# WDR45B (WD repeat domain 45B), Sus scrofa [D7RA17]

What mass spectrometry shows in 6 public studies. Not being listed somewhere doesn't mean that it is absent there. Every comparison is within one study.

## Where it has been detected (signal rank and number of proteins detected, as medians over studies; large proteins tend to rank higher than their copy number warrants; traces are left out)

- lung | rank 3200 of 6100 (1 study)
- longissimus dorsi muscle | rank 3200 of 5100 (1 study)
- pituitary gland | rank 3800 of 6400 (1 study)
- pancreas | rank 3900 of 6500 (2 studies, 3200 to 4600)
- anterior pituitary cells | rank 4000 of 6400 (1 study)